rpsD Small ribosomal subunit protein uS4 in Klebsiella pneumoniae

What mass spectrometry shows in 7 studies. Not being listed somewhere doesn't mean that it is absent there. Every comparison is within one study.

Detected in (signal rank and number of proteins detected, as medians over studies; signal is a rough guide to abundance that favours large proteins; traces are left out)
• cultured cells | rank 41 of 1500 (6 studies, 20 to 310)
• macrophages (Mus musculus with Klebsiella pneumoniae) | rank 3700 of 6400 (1 study)
• macrophages (Mus musculus with Cryptococcus neoformans with Klebsiella pneumoniae) | rank 3900 of 5800 (1 study)

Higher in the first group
• cultured Klebsiella pneumoniae multi-drug resistant clinical isolate KC32 cells grown in LB broth; lyophilized vs flash-frozen cell pellets before bead-beating: 3.1-fold (n=5)
• cultured Klebsiella pneumoniae multi-drug resistant clinical isolate KC89 cells grown in LB broth; lyophilized vs flash-frozen cell pellets before bead-beating: 3.2-fold (n=3)